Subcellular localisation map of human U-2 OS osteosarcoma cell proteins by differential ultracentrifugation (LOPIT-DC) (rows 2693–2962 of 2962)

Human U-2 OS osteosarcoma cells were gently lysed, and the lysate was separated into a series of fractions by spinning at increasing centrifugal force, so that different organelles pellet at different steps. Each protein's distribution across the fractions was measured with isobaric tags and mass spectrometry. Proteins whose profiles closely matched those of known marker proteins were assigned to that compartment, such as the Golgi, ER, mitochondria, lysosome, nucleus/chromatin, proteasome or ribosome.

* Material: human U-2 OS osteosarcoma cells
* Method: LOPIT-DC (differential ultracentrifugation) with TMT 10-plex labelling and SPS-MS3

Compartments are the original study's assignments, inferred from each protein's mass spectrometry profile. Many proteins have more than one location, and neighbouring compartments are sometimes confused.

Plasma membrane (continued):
* PLXNB2 Plexin-B2
* PLXND1 Plexin-D1
* PPP1R16A Protein phosphatase 1 regulatory subunit 16A
* PROCR Endothelial protein C receptor
* PROSER2 Proline and serine-rich protein 2
* PSEN1 Presenilin-1
* PTGFRN Prostaglandin F2 receptor negative regulator [UniProt gives endoplasmic reticulum and Golgi]
* PTK7 Inactive tyrosine-protein kinase 7
* PTP4A2 Protein tyrosine phosphatase type IVA 2
* PTPRA Receptor-type tyrosine-protein phosphatase alpha
* PTPRF Receptor-type tyrosine-protein phosphatase F
* PTPRG Receptor-type tyrosine-protein phosphatase gamma
* PTPRJ Receptor-type tyrosine-protein phosphatase eta
* PTPRK Receptor-type tyrosine-protein phosphatase kappa
* PVR Poliovirus receptor
* RAB13 Ras-related protein Rab-13
* RAB23 Ras-related protein Rab-23
* RAB35 Ras-related protein Rab-35
* RALA Ras-related protein Ral-A
* RALB Ras-related protein Ral-B
* RAP1A Ras-related protein Rap-1A
* RAP1B Ras-related protein Rap-1b
* RAP2C Ras-related protein Rap-2c [UniProt gives cytoplasm and recycling endosome membrane]
* RASA3 Ras GTPase-activating protein 3
* RELL1 RELT-like protein 1
* RFTN1 Raftlin
* RHBDF1 Inactive rhomboid protein 1 [UniProt gives endoplasmic reticulum and Golgi]
* RHBDF2 Inactive rhomboid protein 2
* RHOF Rho-related GTP-binding protein RhoF
* RHOG Rho-related GTP-binding protein RhoG
* ROBO1 Roundabout homolog 1
* ROR1 Inactive tyrosine-protein kinase transmembrane receptor ROR1
* ROR2 Tyrosine-protein kinase transmembrane receptor ROR2
* RP2 Protein XRP2
* RRAS Ras-related protein R-Ras
* RRAS2 Ras-related protein R-Ras2
* S100A10 Protein S100-A10
* SCARB1 Scavenger receptor class B member 1
* SCARF2 Scavenger receptor class F member 2
* SCN2B Sodium channel regulatory subunit beta-2
* SDK1 Protein sidekick-1
* SDK2 Protein sidekick-2
* SEMA7A Semaphorin-7A
* SEPTIN10 Septin-10 [UniProt gives cytoplasm and cytoskeleton]
* SEPTIN11 Septin-11 [UniProt gives cytoplasm and cytoskeleton]
* SEPTIN2 Septin-2 [UniProt gives cytoplasm and cytoskeleton]
* SEPTIN3 Neuronal-specific septin-3 [UniProt gives cytoplasm and cytoskeleton]
* SEPTIN5 Septin-5 [UniProt gives cytoplasm and cytoskeleton]
* SEPTIN6 Septin-6 [UniProt gives cytoplasm and cytoskeleton]
* SEPTIN7 Septin-7 [UniProt gives cytoplasm and chromosome]
* SEPTIN8 Septin-8 [UniProt gives cytoplasm and cytoskeleton]
* SEPTIN9 Septin-9 [UniProt gives cytoplasm and cytoskeleton]
* SH3BP4 SH3 domain-binding protein 4
* SIRPA Tyrosine-protein phosphatase non-receptor type substrate 1
* SLC12A7 Solute carrier family 12 member 7
* SLC16A1 Monocarboxylate transporter 1
* SLC16A2 Monocarboxylate transporter 8
* SLC1A4 Neutral amino acid transporter A
* SLC1A5 Neutral amino acid transporter B(0)
* SLC26A2 Sulfate transporter
* SLC29A1 Equilibrative nucleoside transporter 1
* SLC2A1 Solute carrier family 2, facilitated glucose transporter member 1
* SLC2A3 Solute carrier family 2, facilitated glucose transporter member 3
* SLC30A1 Proton-coupled zinc antiporter SLC30A1
* SLC39A10 Zinc transporter ZIP10
* SLC39A6 Zinc transporter ZIP6
* SLC3A2 Amino acid transporter heavy chain SLC3A2
* SLC44A1 Choline transporter-like protein 1
* SLC4A2 Anion exchange protein 2
* SLC4A7 Sodium bicarbonate cotransporter 3
* SLC5A3 Sodium/myo-inositol cotransporter
* SLC5A6 Sodium-dependent multivitamin transporter
* SLC7A11 Cystine/glutamate transporter
* SLC7A5 Large neutral amino acids transporter small subunit 1
* SLC8A2 Sodium/calcium exchanger 2
* SLCO2A1 Solute carrier organic anion transporter family member 2A1
* SLITRK6 SLIT and NTRK-like protein 6
* SMPDL3B Acid sphingomyelinase-like phosphodiesterase 3b
* SNAP23 Synaptosomal-associated protein 23
* SNAP25 Synaptosomal-associated protein 25
* SPECC1 Cytospin-B [UniProt gives nucleus and membrane]
* SPRED2 Sprouty-related, EVH1 domain-containing protein 2
* SRC Proto-oncogene tyrosine-protein kinase Src
* STX1B Syntaxin-1B
* STX2 Syntaxin-2
* STX3 Syntaxin-3
* STX4 Syntaxin-4
* STXBP1 Syntaxin-binding protein 1 [UniProt gives cytoplasm and cytosol]
* STXBP2 Syntaxin-binding protein 2
* STXBP3 Syntaxin-binding protein 3
* SVIP Small VCP/p97-interacting protein
* SYTL4 Synaptotagmin-like protein 4
* TAOK3 Serine/threonine-protein kinase TAO3
* TBC1D10B TBC1 domain family member 10B
* TENM3 Teneurin-3
* TLN2 Talin-2
* TPBG Trophoblast glycoprotein
* TSPAN9 Tetraspanin-9
* UBTD1 Ubiquitin domain-containing protein 1
* USP6NL USP6 N-terminal-like protein [UniProt gives Golgi and cytoplasmic vesicle]
* VANGL1 Vang-like protein 1
* VANGL2 Vang-like protein 2
* YES1 Tyrosine-protein kinase Yes
* ZDHHC18 Palmitoyltransferase ZDHHC18 [UniProt gives Golgi]
* ZDHHC5 Palmitoyltransferase ZDHHC5
* ZDHHC8 Palmitoyltransferase ZDHHC8 [UniProt gives Golgi and mitochondrion]

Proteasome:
* DERA Deoxyribose-phosphate aldolase
* ECPAS Proteasome adapter and scaffold protein ECM29
* PRPS2 Ribose-phosphate pyrophosphokinase 2
* PSMA1 Proteasome subunit alpha type-1
* PSMA2 Proteasome subunit alpha type-2
* PSMA3 Proteasome subunit alpha type-3
* PSMA4 Proteasome subunit alpha type-4
* PSMA6 Proteasome subunit alpha type-6
* PSMA7 Proteasome subunit alpha type-7
* PSMB1 Proteasome subunit beta type-1
* PSMB10 Proteasome subunit beta type-10
* PSMB2 Proteasome subunit beta type-2
* PSMB3 Proteasome subunit beta type-3
* PSMB4 Proteasome subunit beta type-4
* PSMB5 Proteasome subunit beta type-5
* PSMB6 Proteasome subunit beta type-6
* PSMB7 Proteasome subunit beta type-7
* PSMB8 Proteasome subunit beta type-8
* PSMC1 26S proteasome regulatory subunit 4
* PSMC2 26S proteasome regulatory subunit 7
* PSMC4 26S proteasome regulatory subunit 6B
* PSMD1 26S proteasome non-ATPase regulatory subunit 1
* PSMD11 26S proteasome non-ATPase regulatory subunit 11
* PSMD12 26S proteasome non-ATPase regulatory subunit 12
* PSMD13 26S proteasome non-ATPase regulatory subunit 13
* PSMD14 26S proteasome non-ATPase regulatory subunit 14
* PSMD2 26S proteasome non-ATPase regulatory subunit 2
* PSMD3 26S proteasome non-ATPase regulatory subunit 3
* PSMD4 26S proteasome non-ATPase regulatory subunit 4
* PSMD6 26S proteasome non-ATPase regulatory subunit 6
* PSMD7 26S proteasome non-ATPase regulatory subunit 7
* PSMD8 26S proteasome non-ATPase regulatory subunit 8
* TXNL1 Thioredoxin-like protein 1

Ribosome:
* AGO2 Protein argonaute-2
* APOBEC3F DNA dC->dU-editing enzyme APOBEC-3F
* BTF3 Transcription factor BTF3
* CNOT11 CCR4-NOT transcription complex subunit 11
* DDX43 Probable ATP-dependent RNA helicase DDX43
* DHX29 ATP-dependent RNA helicase DHX29
* DRG1 Developmentally-regulated GTP-binding protein 1
* EIF2A Eukaryotic translation initiation factor 2A
* FAM120A Constitutive coactivator of PPAR-gamma-like protein 1
* FAM193A Protein FAM193A
* FAM98A Protein FAM98A
* FARSA Phenylalanine--tRNA ligase alpha subunit
* FARSB Phenylalanine--tRNA ligase beta subunit
* FAU Ubiquitin-like FUBI-ribosomal protein eS30 fusion protein
* FKBP3 Peptidyl-prolyl cis-trans isomerase FKBP3 [UniProt gives nucleus]
* GCN1 Stalled ribosome sensor GCN1
* HELZ2 3'-5' exoribonuclease HELZ2
* IBTK Inhibitor of Bruton tyrosine kinase
* IGF2BP2 Insulin-like growth factor 2 mRNA-binding protein 2
* KIAA0232 Uncharacterized protein KIAA0232
* LARP4B La-related protein 4B
* M6PR Cation-dependent mannose-6-phosphate receptor [UniProt gives lysosome]
* MAGEB2 Melanoma-associated antigen B2
* MEX3A RNA-binding protein MEX3A
* MOV10 Helicase MOV-10
* MSI2 RNA-binding protein Musashi homolog 2
* MTHFD1 C-1-tetrahydrofolate synthase, cytoplasmic
* MTMR6 Phosphatidylinositol-3,5-bisphosphate 3-phosphatase MTMR6
* NAA25 N-alpha-acetyltransferase 25, NatB auxiliary subunit
* NEDD1 Protein NEDD1
* NMT1 Glycylpeptide N-tetradecanoyltransferase 1
* NUFIP2 FMR1-interacting protein NUFIP2
* OAS3 2'-5'-oligoadenylate synthase 3
* PABPC4 Polyadenylate-binding protein 4
* PRKRA Interferon-inducible double-stranded RNA-dependent protein kinase activator A
* RACK1 Small ribosomal subunit protein RACK1
* RBMS1 RNA-binding motif, single-stranded-interacting protein 1 [UniProt gives nucleus]
* RBMS2 RNA-binding motif, single-stranded-interacting protein 2 [UniProt gives nucleus]
* RC3H1 Roquin-1
* RPL10 Large ribosomal subunit protein uL16
* RPL10A Large ribosomal subunit protein uL1
* RPL11 Large ribosomal subunit protein uL5
* RPL12 Large ribosomal subunit protein uL11
* RPL13 Large ribosomal subunit protein eL13
* RPL13A Large ribosomal subunit protein uL13
* RPL14 Large ribosomal subunit protein eL14
* RPL15 Large ribosomal subunit protein eL15
* RPL17 Large ribosomal subunit protein uL22
* RPL18 Large ribosomal subunit protein eL18
* RPL18A Large ribosomal subunit protein eL20
* RPL19 Large ribosomal subunit protein eL19
* RPL21 Large ribosomal subunit protein eL21
* RPL22 Large ribosomal subunit protein eL22
* RPL23 Large ribosomal subunit protein uL14
* RPL23A Large ribosomal subunit protein uL23
* RPL24 Large ribosomal subunit protein eL24
* RPL26 Large ribosomal subunit protein uL24
* RPL27 Large ribosomal subunit protein eL27
* RPL27A Large ribosomal subunit protein uL15
* RPL28 Large ribosomal subunit protein eL28
* RPL29 Large ribosomal subunit protein eL29
* RPL3 Large ribosomal subunit protein uL3
* RPL30 Large ribosomal subunit protein eL30
* RPL31 Large ribosomal subunit protein eL31
* RPL32 Large ribosomal subunit protein eL32
* RPL34 Large ribosomal subunit protein eL34
* RPL35 Large ribosomal subunit protein uL29
* RPL35A Large ribosomal subunit protein eL33
* RPL36 Large ribosomal subunit protein eL36
* RPL36A Large ribosomal subunit protein eL42
* RPL36AL Ribosomal protein eL42-like
* RPL37 Large ribosomal subunit protein eL37
* RPL37A Large ribosomal subunit protein eL43
* RPL38 Large ribosomal subunit protein eL38
* RPL4 Large ribosomal subunit protein uL4
* RPL5 Large ribosomal subunit protein uL18
* RPL6 Large ribosomal subunit protein eL6
* RPL7 Large ribosomal subunit protein uL30
* RPL7A Large ribosomal subunit protein eL8
* RPL8 Large ribosomal subunit protein uL2
* RPL9 Large ribosomal subunit protein uL6
* RPLP0 Large ribosomal subunit protein uL10
* RPLP1 Large ribosomal subunit protein P1
* RPLP2 Large ribosomal subunit protein P2
* RPS10 Small ribosomal subunit protein eS10
* RPS11 Small ribosomal subunit protein uS17
* RPS12 Small ribosomal subunit protein eS12
* RPS13 Small ribosomal subunit protein uS15
* RPS14 Small ribosomal subunit protein uS11
* RPS15 Small ribosomal subunit protein uS19
* RPS15A Small ribosomal subunit protein uS8
* RPS16 Small ribosomal subunit protein uS9
* RPS17 Small ribosomal subunit protein eS17
* RPS18 Small ribosomal subunit protein uS13
* RPS19 Small ribosomal subunit protein eS19
* RPS2 Small ribosomal subunit protein uS5
* RPS20 Small ribosomal subunit protein uS10
* RPS21 Small ribosomal subunit protein eS21
* RPS23 Small ribosomal subunit protein uS12
* RPS24 Small ribosomal subunit protein eS24
* RPS25 Small ribosomal subunit protein eS25
* RPS26 Small ribosomal subunit protein eS26
* RPS27L Ribosomal protein eS27-like
* RPS28 Small ribosomal subunit protein eS28
* RPS29 Small ribosomal subunit protein uS14
* RPS3 Small ribosomal subunit protein uS3
* RPS3A Small ribosomal subunit protein eS1
* RPS4X Small ribosomal subunit protein eS4, X isoform
* RPS5 Small ribosomal subunit protein uS7
* RPS6 Small ribosomal subunit protein eS6
* RPS7 Small ribosomal subunit protein eS7
* RPS8 Small ribosomal subunit protein eS8
* RPS9 Small ribosomal subunit protein uS4
* RPSA Small ribosomal subunit protein uS2
* SPATS2 Spermatogenesis-associated serine-rich protein 2
* SPATS2L SPATS2-like protein
* SREK1IP1 Protein SREK1IP1
* STAU1 Double-stranded RNA-binding protein Staufen homolog 1
* STAU2 Double-stranded RNA-binding protein Staufen homolog 2
* SYNGR2 Synaptogyrin-2
* TDRD3 Tudor domain-containing protein 3
* TOP3B DNA topoisomerase 3-beta-1
* TUBGCP2 Gamma-tubulin complex component 2
* TUBGCP3 Gamma-tubulin complex component 3
* TVP23C Golgi apparatus membrane protein TVP23 homolog C [UniProt gives membrane]
* UBA52 Ubiquitin-ribosomal protein eL40 fusion protein
* USP10 Ubiquitin carboxyl-terminal hydrolase 10
* UTP23 rRNA-processing protein UTP23 homolog [UniProt gives nucleus and nucleolus]
* YBX2 Y-box-binding protein 2
* ZC3H7B Zinc finger CCCH domain-containing protein 7B [UniProt gives nucleus]
* ZCCHC3 Zinc finger CCHC domain-containing protein 3